**Mea1 Male-enhanced antigen 1, Rattus norvegicus**

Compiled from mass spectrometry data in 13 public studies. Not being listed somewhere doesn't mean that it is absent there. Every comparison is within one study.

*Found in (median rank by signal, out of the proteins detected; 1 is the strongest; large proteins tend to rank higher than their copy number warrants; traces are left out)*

  testis; #990 of 3100 (3 studies, 480 to 1100)
  spermatocytes; #1500 of 4300 (1 study)
  spermatids; #1700 of 4200 (1 study)
  PC12 cells; #2000 of 3900 (1 study)
  Sertoli cells; #2200 of 4400 (1 study)
  cardiomyocytes; #2700 of 4700 (2 studies, 1700 to 3700)
  bone marrow mesenchymal stromal cells; #3600 of 7300 (1 study)
  hippocampus; #4500 of 6800 (2 studies, 2700 to 6200)
  neurointermediate lobe of pituitary; #4800 of 7000 (1 study)
  INS-1E cells; #5900 of 10000 (1 study)

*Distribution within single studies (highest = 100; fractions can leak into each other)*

  testis 100, lung 13, kidney 10
  fractions of INS-1E cells: cytoplasm 100, whole 30

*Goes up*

  doxorubicin vs saline [hearts of young Sprague-Dawley rats, males and females pooled]: quantified only in doxorubicin (n=6)

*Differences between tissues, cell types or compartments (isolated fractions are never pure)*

  cytoplasm vs total lysate [Rattus norvegicus INS-1E cells]: 2x higher (n=3)
  testis vs kidney [Rattus norvegicus]: 11x higher (n=4)